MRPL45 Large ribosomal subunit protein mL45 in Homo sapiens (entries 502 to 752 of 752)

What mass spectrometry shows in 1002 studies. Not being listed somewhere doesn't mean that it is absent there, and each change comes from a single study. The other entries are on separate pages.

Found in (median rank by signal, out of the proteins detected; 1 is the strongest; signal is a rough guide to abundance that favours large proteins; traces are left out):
ALL-SIL cells | rank 2200 of 3300 (1 study)
CD4+ CAR-T cells | rank 2700 of 5100 (1 study)
P12-ICHIKAWA cells | rank 2200 of 3300 (1 study)
WaGa cells (Homo sapiens with Merkel cell polyomavirus) | rank 2500 of 4200 (1 study)
JeKo-1 cells | rank 2800 of 5500 (1 study)
NCI-H838 cells | rank 2100 of 3100 (1 study)
HFF-1 cells (Homo sapiens with Human betaherpesvirus 5) | rank 2700 of 5100 (1 study)
hepatic progenitor cells | rank 2200 of 3400 (1 study)
urothelial tumor cells | rank 2300 of 3700 (1 study)
hTERT RPE-1 cells | rank 3400 of 7800 (2 studies, 2800 to 4000)
naive T cells | rank 2800 of 5400 (1 study)
transplanted colon organoids | rank 2700 of 4700 (1 study)
bone marrow mesenchymal stromal cells | rank 2700 of 4800 (2 studies, 2100 to 3300)
fibroblasts (Homo sapiens with Murine respirovirus) | rank 3400 of 7300 (1 study)
skeletal muscle | rank 2400 of 3600 (4 studies, 1400 to 2900)
induced neurons | rank 3400 of 7600 (3 studies, 1400 to 3700)
HCT-15 cells | rank 3000 of 5900 (2 studies, 2400 to 3700)
iPSC-derived neuronal cells | rank 3500 of 7600 (1 study)
PEER cells | rank 2300 of 3400 (1 study)
ovarian carcinoma | rank 2600 of 4400 (1 study)
SCC61 cells | rank 2300 of 3300 (1 study)
liver spheroids | rank 3100 of 5900 (1 study)
HSB-2 cells | rank 2300 of 3300 (1 study)
COR-L24 cells | rank 3700 of 8500 (1 study)
HFFF2 cells | rank 3300 of 6700 (1 study)
iPSC-derived midbrain progenitor cells | rank 3300 of 6700 (1 study)
heart | rank 2700 of 4300 (2 studies, 2300 to 3000)
monocyte-derived macrophages | rank 3100 of 5700 (6 studies, 1100 to 3500)
lentoid bodies | rank 3800 of 8700 (1 study)
myotubes | rank 2800 of 4800 (1 study)
cerebellum | rank 2500 of 3700 (1 study)
MOLT-4 cells | rank 3200 of 6100 (1 study)
monocytes | rank 2600 of 3900 (1 study)
granulosa cells | rank 2800 of 4600 (1 study)
hepatocytes | rank 2700 of 4500 (3 studies, 2100 to 2800)
breast | rank 3300 of 6600 (2 studies, 3100 to 3600)
skull | rank 3000 of 5100 (1 study)
kidney organoids | rank 2700 of 4200 (1 study)
cultured breast cell line | rank 3400 of 6900 (1 study)
fibroblasts (Homo sapiens with human cytomegalovirus) | rank 3400 of 6600 (1 study)
KGN cells | rank 2600 of 4100 (1 study)
skin | rank 2900 of 4800 (3 studies, 2700 to 3200)
RPE1 cells | rank 2800 of 4600 (3 studies, 880 to 3300)
A1847 cells | rank 2800 of 4400 (1 study)
AC16 cells (Homo sapiens with Severe acute respiratory syndrome coronavirus 2) | rank 2700 of 4400 (1 study)
blastocyst | rank 3200 of 5800 (1 study)
exocrine pancreas | rank 3200 of 5800 (2 studies, 2100 to 4200)
nasal epithelium ALI culture (Homo sapiens with Severe acute respiratory syndrome coronavirus 2) | rank 2700 of 4300 (1 study)
monocyte-derived mature dendritic cells (Homo sapiens with Human alphaherpesvirus 2) | rank 2600 of 3900 (1 study)
CD4+CCR6+ T cells | rank 3000 of 5000 (1 study)
pancreatic islets | rank 3200 of 5800 (2 studies, 2900 to 3400)
RPTEC/TERT1 cells | rank 2600 of 4000 (1 study)
synovial fibroblasts | rank 3200 of 6000 (1 study)
nasal epithelium ALI culture | rank 2800 of 4300 (1 study)
monocyte-derived mature dendritic cells (Homo sapiens with Human alphaherpesvirus 1) | rank 2700 of 3900 (1 study)
thoracic aorta | rank 3500 of 6800 (1 study)
Huh7 xenograft tumor (Homo sapiens with Mus musculus) | rank 2800 of 4400 (1 study)
adrenal gland | rank 3600 of 6900 (2 studies, 3300 to 3900)
iPSC-derived cortical neurons | rank 3200 of 5500 (2 studies, 2200 to 4100)
pancreas | rank 3400 of 6200 (3 studies, 2200 to 3900)
colon mucosa | rank 3100 of 4900 (1 study)
intestinal epithelial cell monolayers | rank 3300 of 5500 (1 study)
BeWo b30 cells | rank 2800 of 4000 (1 study)
melanoma | rank 3800 of 7300 (3 studies, 3200 to 4200)
midbrain organoids | rank 3500 of 6300 (1 study)
neurons | rank 3400 of 5800 (1 study)
brain organoids (Homo sapiens with Oropouche virus) | rank 3200 of 5200 (1 study)
temporal cortex | rank 3300 of 5300 (1 study)
HFFF2 cells (Homo sapiens with Human betaherpesvirus 5) | rank 3700 of 6800 (1 study)
CD34+ bone marrow cells | rank 2900 of 4100 (1 study)
CD34+ hematopoietic stem/progenitor cells | rank 3700 of 7000 (1 study)
cortical organoids | rank 3300 of 5400 (2 studies, 2800 to 3800)
Ishikawa cells | rank 3300 of 5400 (2 studies, 2000 to 4500)
placenta barrier model | rank 3800 of 7000 (1 study)
pancreatic tumor | rank 3900 of 7600 (1 study)
double-positive cells | rank 3400 of 5800 (1 study)
tonsil | rank 3200 of 5000 (1 study)
peripheral blood mononuclear cells | rank 3600 of 6100 (4 studies, 2500 to 4300)
lung tumor | rank 3700 of 6600 (3 studies, 2100 to 3900)
brain | rank 3700 of 6300 (1 study)
mesenchymal stem cells | rank 3600 of 6300 (3 studies, 1700 to 3800)
microglia | rank 4000 of 7200 (1 study)
high-grade glioma | rank 3200 of 4600 (1 study)
white matter | rank 4000 of 6900 (1 study)
bronchial epithelial cells (Homo sapiens with Severe acute respiratory syndrome coronavirus 2) | rank 3600 of 5400 (1 study)
head and neck squamous cell carcinoma tumor | rank 4700 of 9200 (1 study)
bronchial epithelial cells | rank 3700 of 5500 (1 study)
LM2 cells | rank 4400 of 7400 (1 study)
iPSC-derived retinal pigment epithelium | rank 4500 of 7600 (1 study)
mesangial cells | rank 4400 of 6800 (1 study)

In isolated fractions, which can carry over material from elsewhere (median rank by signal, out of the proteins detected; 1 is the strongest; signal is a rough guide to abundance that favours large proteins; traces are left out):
HEK293T cells, mitoribosomes | rank 27 of 580 (1 study)
HEK293 cells, polysome fractions 9-10 | rank 160 of 2900 (1 study)
HEK293 cells, polysome fractions 11-20 | rank 170 of 2300 (1 study)
HCT116 cells, mitochondria | rank 170 of 1900 (2 studies, 74 to 270)
K562 cells, mitochondria | rank 310 of 3100 (1 study)
K562 cells, mitochondria soluble fraction | rank 320 of 2200 (1 study)
HEK293T cells, mitochondria | rank 370 of 2800 (3 studies, 310 to 500)
HEK293 cells, mitochondria | rank 450 of 2900 (7 studies, 150 to 650)
HAP1 cells, mitochondria | rank 470 of 2700 (1 study)
HEK293F cells, microsomes | rank 550 of 3500 (1 study)
fibroblasts, mitochondria | rank 460 of 2300 (1 study)
induced pluripotent stem cells, mitochondria-enriched membranes | rank 620 of 3300 (1 study)
SH-SY5Y cells, mitochondria | rank 600 of 3000 (1 study)
DOK cells, migrasomes | rank 530 of 2300 (1 study)
K562 cells, lysosomal insoluble fraction | rank 730 of 3600 (1 study)
PC-3 cells, membranes | rank 840 of 4600 (1 study)
HD-MB03 cells, nucleus | rank 580 of 2200 (1 study)
U2OS cells, mitochondria-enriched membranes | rank 780 of 3900 (1 study)
MM.1S cells, cell surface | rank 690 of 2900 (1 study)
MOLM-13 cells, mitochondria | rank 610 of 2100 (1 study)
MDA-MB-231 cells, membranes | rank 880 of 4300 (1 study)
U2OS cells, mitochondrial membranes | rank 810 of 3600 (1 study)
pancreatic cancer cell lines, cell surface | rank 830 of 3600 (1 study)
K562 cells, mitochondria insoluble fraction | rank 740 of 2700 (1 study)
RPE1 cells, chromatin | rank 980 of 4600 (1 study)
HCT116 cells, nucleus | rank 1000 of 4700 (1 study)
HEK293 cells, exported nanoparticle-condensate complexes | rank 740 of 2500 (1 study)
HEK293 cells, nucleoplasm | rank 870 of 3400 (1 study)
fibroblasts, mitochondria-enriched membranes | rank 850 of 3100 (1 study)
engineered vascular tissue, ECM-enriched extract (guanidine) | rank 1400 of 7800 (1 study)
K562 cells, lysosomes | rank 1000 of 3700 (1 study)
fibroblasts, organelles | rank 1400 of 6700 (1 study)
fibroblasts, organelles (Homo sapiens with Murine respirovirus) | rank 1500 of 6700 (1 study)
foreskin fibroblasts, cytoplasm | rank 1800 of 5900 (1 study)
engineered vascular tissue, soluble extract | rank 2200 of 8100 (1 study)
A549 cells, late endosomes (Homo sapiens with Influenza A virus) | rank 2100 of 7200 (1 study)

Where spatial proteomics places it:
mitochondrion | U2OS cells, Flp-In 293 cells, MRC-5 cells, fibroblasts, HFFF2 cells, HEK293 cells, SGBS adipocytes, THP-1 cells, iPSC-CMs, CFBE41o- cells, A549 cells

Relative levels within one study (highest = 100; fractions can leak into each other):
HL-60 cells 100, SIG-M5 cells 58, PLB-985 cells 56, SET-2 cells 52, down to MM1 cells 28
KYSE-270 cells 100, SU.86.86 cells 93, TT cells 65, COR-L24 cells 42
HepG2 cells 100, HuH-1 cells 78, HuH-6 cells 62, PLC/PRF/5 cells 56, down to PH5CH hepatocytes 42
SW1990 cells 100, HPAC cells 81, Panc 10.05 cells 69, MIA PaCa-2 cells 68, down to AsPC-1 cells 39
HepG2 cells 100, HuH-1 cells 78, Huh-6 cells 62, PLC/PRF/5 cells 56, down to PH5CH cells 42
fractions of HEK293T cells: whole 100, microsomes 44, REEP5-positive ER membrane vesicles 38
fractions of MDA-MB-231 cells: motile vesicles 100, blebbisomes 44, large extracellular vesicles 7, small extracellular vesicles 3

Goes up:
22Rv1 prostate cancer cells vs benign RWPE-1 cells, both in MEM, in human 22Rv1 prostate cancer cells vs human RWPE-1 benign prostate epithelial cells: 1.5-fold (n=3)
EBV infection (4 days) vs uninfected, in primary B cells isolated from human peripheral blood and cultured: 1.5-fold (n=3)
EBV infection (7 days) vs uninfected, in primary B cells isolated from human peripheral blood and cultured: 1.3-fold (n=3)
adipogenic differentiation (14 days) vs undifferentiated, in human bone marrow-derived mesenchymal stromal cells expanded in culture: 1.9-fold (n=5)
conversion into adipocyte-like cells vs non-converted fibroblasts, in normal human dermal fibroblasts cultured in vitro: 7.6-fold (n=6)
rosiglitazone vs solvent control, in adipocytes differentiated in culture from stromal vascular fraction cells of human subcutaneous adipose tissue: 2.8-fold (n=7)
gefitinib-resistant HCC827/GR vs parental HCC827, in human HCC827 lung adenocarcinoma cells: 2.1-fold (n=3)
BRG1 knockout after 8 months vs early time point, in human HCT116 colorectal cancer cells: 1.5-fold (n=2)
narciclasine (24 h) vs DMSO, in human HMC3 microglial cells: 2-fold (n=3)
Torin2 (24 h) vs DMSO, in human HMC3 microglial cells: 2.2-fold (n=3)
iPSC 201B7 vs parental dermal fibroblasts, in human induced pluripotent stem cells 201B7 vs human dermal fibroblasts HDF1388 in culture: 1.6-fold (n=3)
day 60 vs day 5 of maturation, wild type, in human iPSC-derived cardiomyocytes: 2.6-fold (n=3)
day 13 of differentiation vs day 0 iPSCs, in human Ff-I01 iPSCs differentiated into hepatocyte-like cells in 2D culture: 1.4-fold (n=3)
day 17 of differentiation vs day 0 iPSCs, in human Ff-I01 iPSCs differentiated into hepatocyte-like cells in 2D culture: 2-fold (n=2)
basal-out suspension culture vs Matrigel culture, both in differentiation medium for 6 days, in human jejunal enteroids derived from adult stem cells: 1.6-fold (n=4)
imatinib-resistant ImR vs parental K562, both drug-free, in human K562 chronic myeloid leukemia cells and their imatinib-resistant derivative ImR: 1.3-fold (n=4)
10-fold excess cysteine vs complete medium (24 h), in human K562 cells: 3.6-fold (n=4)
hepatocellular carcinoma tumor vs adjacent non-tumor tissue, in liver tissue from patients with hepatocellular carcinoma: 3-fold (n=124)
hepatocellular carcinoma tumor vs adjacent non-tumorous liver, in immune cell-depleted cell pellets (tumor, hepatocyte and stromal cells) from liver tissue of patients with hepatocellular carcinoma: 1.6-fold (n=29)
LNCaP prostate cancer cells vs benign RWPE-1 cells, both in MEM, in human LNCaP prostate cancer cells vs human RWPE-1 benign prostate epithelial cells: 1.9-fold (n=3)
E14 (1 µM, 18 h) vs DMSO, in human MM.1S multiple myeloma cells: 1.7-fold (n=4)
day 59 duct-like organoids vs day 13 pancreatic progenitors, in pancreatic cells differentiated in vitro from human embryonic stem cell line HUES8: 1.3-fold (n=3)
FB23-2 (8 µM, 24 h) vs DMSO, in patient-derived SU-DIPGXIII diffuse midline glioma cells: 1.6-fold (n=3)
Semliki Forest virus infection vs mock, in human THP-1 cells: 1.6-fold (n=4)
MVA infection (12 h) vs mock-infected (12 h), in PMA-differentiated human THP-1 macrophages: 1.5-fold (n=2)
MVA infection with cytosine arabinoside (12 h) vs mock-infected (12 h), in PMA-differentiated human THP-1 macrophages: 1.4-fold (n=2)

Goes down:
PeS-9 (4 µM, 48 h) vs DMSO vehicle, in human 22Rv1 prostate cancer cells: 2.5-fold (n=3)
LPS (24 h) vs untreated, in differentiated polarized monolayers of human ARPE-19 cells: 2-fold (n=3)
osteogenic induction for 14 days vs growth medium (day 0), mock control cells, in human ASC/TERT1 adipose-derived mesenchymal stem cells carrying an empty vector: 1.9-fold (n=3)
BT-549 triple-negative breast cancer cells vs non-tumorigenic MCF-10A cells, in human BT-549 breast cancer cells vs human MCF-10A breast epithelial cells: 2.8-fold (n=9)
RS-35d (20 µM, 24 h) vs DMSO vehicle, in human BxPC-3 pancreatic ductal adenocarcinoma cells: 3-fold (n=3)
SARS-CoV-2 infection (24 h) vs mock, in human Calu-3 cells: 1.4-fold (n=3)
IMT1 (24 h) vs untreated, in cultured human cancer cells: 2.8-fold (n=5)
IMT1 (48 h) vs untreated, in cultured human cancer cells: 2.6-fold (n=5)
IMT1 (96 h) vs untreated, in cultured human cancer cells: 3.4-fold (n=5)
day 25 vs day 0 of differentiation, in human cerebral organoids derived from stem cells: 1.3-fold (n=4)
day 43 vs day 0 of differentiation, in human cerebral organoids derived from stem cells: 1.4-fold (n=4)
day 70 vs day 0 of differentiation, in human cerebral organoids derived from stem cells: 1.6-fold (n=4)
day 120 vs day 0 of differentiation, in human cerebral organoids derived from stem cells: 1.7-fold (n=4)
cortical organoids (IDMA medium) vs undifferentiated iPSCs, in 10-week cortical organoids differentiated from human induced pluripotent stem cells vs human induced pluripotent stem cells (UCLiOO017-A-1 line): 3.2-fold (n=3)
90 days of differentiation vs undifferentiated stem cells, in human neocortex-derived neuroepithelial stem cell cultures: 1.6-fold (n=3)
20 µM berberine vs DMSO control, in human DLD-1 colon cancer cells: 2.3-fold (n=3, technical repeats)
40 µM berberine vs DMSO control, in human DLD-1 colon cancer cells: 2.3-fold (n=3, technical repeats)
USP18 knockout vs wild type, both treated with IFN, in human HAP1 cells: 2.1-fold (n=3)
20 µM berberine vs DMSO control, in human HCT116 colon cancer cells: 2.5-fold (n=3, technical repeats)
MRPS27 knockout vs wild type, in human HEK293 cells: 1.6-fold (n=4)
MRPS31 knockout vs wild type, in human HEK293 cells: 1.6-fold (n=4)
GTPBP8 knockout vs wild type, in mitochondria isolated from human HEK293 cells: 2.2-fold (n=3)
MFN2 knockout vs wild type, in human HEK293 cells: 1.6-fold (n=5)
COX6B1 knockout vs wild type, in human HEK293 cells: 2.4-fold (n=3)
ATP5F1B knockout vs wild type, in human HEK293 cells: 2.4-fold (n=3)
doxycycline-induced SPG7 E409Q vs uninduced (DMSO), in human HEK cells with inducible His-tagged SPG7: 1.8-fold (n=5)
chronic heat stress 39 °C for 4 days vs 37 °C, Hsp90α knockout, in human HEK293T cells: 1.8-fold (n=3)
chronic heat stress 39 °C for 4 days vs 37 °C, Hsp90β knockout, in human HEK293T cells: 1.6-fold (n=3)
day 12 of hepatogenic differentiation vs day 0 undifferentiated, in human induced pluripotent stem cells undergoing hepatogenic differentiation: 1.8-fold (n=4)
HNF4A DNA-binding domain deletion vs wild type, at day 9, in hepatic progenitor cells (day 9 of differentiation) derived from human embryonic stem cells: 1.7-fold (n=4)
elesclomol with CuCl2 vs vehicle (DMSO), in human HT-1080 fibrosarcoma cells: 1.4-fold (n=3)
hydrogen peroxide (2 h, lysed 24 h later) vs untreated, in proliferative early-passage human IMR90 lung fibroblasts: 2.3-fold (n=3)
Ngn2-induced neurons (18 days) vs hiPSCs, in human hiPSC-derived Ngn2-induced neurons vs human hiPSCs: 1.7-fold (n=2)
day 10 vs day 0 of neuronal differentiation, in H9 human embryonic stem cells differentiating into induced neurons by NGN2 induction: 1.3-fold (n=2)
day 12 vs day 0 of neuronal differentiation, in H9 human embryonic stem cells differentiating into induced neurons by NGN2 induction: 1.5-fold (n=2)
day 28 of neuronal differentiation vs undifferentiated iPSCs, in human KOLF2.1J iPSCs differentiated into neurons in culture: 1.6-fold (n=5)
ATP6V1E1 knockdown vs non-targeting control, in lysosomes isolated by Lyso-IP from human K562 CRISPRi cells (total lysosomal extract): 1.3-fold (n=3)
GC7 vs untreated, in human LNCaP prostate cancer cells: 3.4-fold (n=3)
day 15 of differentiation vs day 0, wild type, in human LUHMES cells differentiated towards neurons in culture: 2-fold (n=3)
TR-57 (150 nM, 48 h) vs DMSO vehicle, in human MDA-MB-231 triple-negative breast cancer cells: 2.7-fold (n=11)
MDA-MB-231 triple-negative breast cancer cells vs non-tumorigenic MCF-10A cells, in human MDA-MB-231 breast cancer cells vs human MCF-10A breast epithelial cells: 2.2-fold (n=9)
BCL2 inhibitor (72 h) vs DMSO, in human high-grade serous ovarian cancer cells: 1.7-fold (n=3)
day 8 vs day 0 of neuronal induction, 2D culture, in human ReNcell neural stem cells differentiated into neurons: 1.7-fold (n=2)
day 18 vs day 0 of neuronal induction, 2D culture, in human ReNcell neural stem cells differentiated into neurons: 1.5-fold (n=2)
day 8 vs day 0 of neuronal induction, 3D culture, in human ReNcell neural stem cells differentiated into neurons: 1.3-fold (n=2)
10 µM TBBPA vs DMSO (8 days), in in vitro differentiated human SGBS adipocytes: 3.5-fold (n=4)
retinoic acid (7 days) vs vehicle, in human SH-SY5Y neuroblastoma cells: 1.8-fold (n=3)
DON vs untreated, in human U1 promonocytic cells latently infected with HIV-1: 1.3-fold (n=3)
DON plus prostratin vs untreated, in human U1 promonocytic cells latently infected with HIV-1: 1.3-fold (n=3)

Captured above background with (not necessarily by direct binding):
mutant GFP-ELOF1 pull-down vs GFP alone, untreated, in GFP pull-downs from chromatin-enriched fractions of human cells: quantified only in ELOF1 mutant (n=4)
mutant GFP-ELOF1 pull-down vs GFP alone, after UV, in GFP pull-downs from chromatin-enriched fractions of human cells: quantified only in ELOF1 mutant UV (n=4)
x-alk-IAA probe with UV vs without UV, in neutravidin pull-downs of clicked probe-labeled proteins from human epithelial cancer cells: quantified only in x-alk-IAA UV (n=4)
BirA*-ARGLU1 pull-down vs BirA* alone, both vehicle-treated, in BioID streptavidin pull-downs of BirA*-ARGLU1 from human Flp-In T-REx 293 cells vs streptavidin pull-downs of BirA* control from human Flp-In T-REx 293 cells: 16-fold (n=2)
hnRNP U immunoprecipitation vs control IgG, in immunoprecipitates from cytoplasmic extracts of human HCT116 cells: quantified only in hnRNP U IP (n=4)
UV crosslinked vs non-crosslinked, in poly(A) RNA-bound proteins from mitochondria isolated from 4-thiouridine-labelled human HEK293e cells: quantified only in crosslinked (n=3)
PLPBP co-immunoprecipitation vs control IgG, in co-immunoprecipitations from human HEK293 cells: quantified only in PLPBP IP (n=4)
EYA4-APEX vs cytosolic APEX, in APEX proximity-labelling streptavidin pull-downs from human HEK293 cells expressing mu-opioid receptor: 5.5-fold (n=3)
KAT6A wild-type pull-down vs GFP alone, in anti-FLAG pull-downs from human HEK293 cells stably expressing FLAG-HA-tagged proteins: quantified only in KAT6A wild-type (n=2)
GTPBP8-BirA* vs mitochondrial targeting sequence-BirA* control, in streptavidin pull-downs of biotinylated proteins from mitochondria of human HEK293 Flp-In T-REx cells expressing BirA* fusions: 3.3-fold (n=3)
MTS-APEX2 labelling pull-down vs negative control, in streptavidin pull-downs of biotin-labelled proteins from human HEK293 cells expressing mitochondrial matrix-targeted APEX2: 21-fold (n=3)
NDUFAB1-FLAG pull-down vs wild-type control pull-down, in anti-FLAG pull-downs from human HEK293T cells: 3.8-fold (n=3)
GTPBP5::FLAG pull-down vs control HEK293T FLAG pull-down, in anti-FLAG pull-downs from mitochondria of human HEK293T Flp-In T-REx cells: 15-fold (n=2)
H1.2 pull-down vs empty beads, in Strep-Tactin pull-downs from human HEK293T cell lysate: 53-fold (n=3)
H1.2 pull-down vs beads only, in Strep-tag pull-downs from human HEK293T cell lysate with recombinant H1.2 bait vs Strep-tag pull-downs from human HEK293T cell lysate with no bait protein: 60-fold (n=3)
VPS72 antibody IP vs GFP antibody IP, in native mononucleosome chromatin immunoprecipitates from human HEK293T cells: quantified only in VPS72 IP (n=2)
Flag-YTHDC1 pull-down vs empty vector pull-down, in anti-FLAG pull-downs from human HEK293T cells: 4.8-fold (n=3)
HA-tagged IGF2BP2 pull-down vs empty-vector control pull-down, mock-infected, in anti-HA pull-downs from human Huh7.5 hepatoma cells: quantified only in IGF2BP2 mock (n=5)
HA-tagged IGF2BP2 pull-down vs empty-vector control pull-down, Zika virus-infected, in anti-HA pull-downs from human Huh7.5 hepatoma cells: quantified only in IGF2BP2 ZIKV (n=5)
MBD3-3xFLAG pull-down vs untagged control pull-down, in anti-FLAG pull-downs from nuclear extract of human induced pluripotent stem cells: quantified only in MBD3-FLAG (n=3)
StcE E447D pull-down vs unenriched lysate, in StcE E447D mucin pull-downs from human K562 leukemia cell lysate vs human K562 leukemia cell lysate: 9.8-fold (n=3)
ERα pull-down vs IgG, both DMSO-treated, in RIME pull-downs from human MCF-7 cells: quantified only in ER DMSO (n=4)
ERα pull-down vs IgG, both dTRIM24-treated, in RIME pull-downs from human MCF-7 cells: quantified only in ER dTRIM24 (n=4)
anti-ER pull-down vs rabbit IgG, both DMSO-treated, in RIME pull-downs from human MCF7 cells: quantified only in ER DMSO (n=4)
anti-ER pull-down vs rabbit IgG, both Nutlin-treated, in RIME pull-downs from human MCF7 cells: quantified only in ER Nutlin (n=4)
SRSF7-GFP pull-down vs GFP alone, both with DMSO-free untreated cells, in anti-GFP pull-downs from human MDA-MB-231 cells expressing SRSF7-GFP vs anti-GFP pull-downs from human MDA-MB-231 cells expressing GFP: 8.1-fold (n=4)
FLAG-CT45 pull-down vs FLAG alone, in anti-FLAG pull-downs from human OVCAR5 cells: quantified only in FLAG-CT45 (n=3)
G3BP1-APEX vs NES-APEX pull-down, both with DMSO and arsenate stress, in streptavidin pull-downs of APEX-biotinylated proteins from tetracycline-induced human U2OS cells under sodium arsenate stress: quantified only in G3BP1-APEX DMSO (n=3)

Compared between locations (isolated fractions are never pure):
membrane/organelle fraction vs cytosol, resting cells, in Homo sapiens CD4+ T cells: 4.2-fold higher (n=3)
isolated cerebral vessels vs bulk cortical tissue, in cortical brain tissue of healthy adult humans: 2.6-fold higher (n=4)
nucleus vs cytoplasm in mock-infected cells, in Homo sapiens cultured cells: 2-fold lower (n=4)
cultured fibroblasts vs cultured keratinocytes, in Homo sapiens: 2.1-fold lower (n=5)
fibroblasts vs iPSCs, in Homo sapiens: 1.4-fold lower (n=3)
nuclear vs cytoplasmic fraction, mock-infected, in Homo sapiens foreskin fibroblasts: 2-fold lower (n=3)
HCT116 vs HCT15 cells, both with BSA vehicle, in Homo sapiens: 1.7-fold higher (n=6)
nuclear fraction vs cytoplasmic fraction, in Homo sapiens HEK293F cells: 1.6-fold higher (n=4)
microsomes vs cell lysate, in human HEK293T cells expressing cleavable epitope-tagged REEP5: 2.2-fold lower (n=3)
microsomes vs cell lysate, in human HEK293T cells expressing cleavable epitope-tagged SEC61b: 1.8-fold lower (n=3)
HepG2 cells vs PH5CH hepatocytes, in Homo sapiens: 2.4-fold higher (n=3)
neurites vs somata, wild-type ZNF804A, in Homo sapiens iPSC-derived cortical neurons: 1.6-fold lower (n=5)
MoVes vs small EVs, in extracellular vesicles from human MDA-MB-231 breast cancer cells: 34-fold higher (n=3)
SCC-25 cells vs HSC-6 cells, in Homo sapiens: 1.9-fold lower (n=3)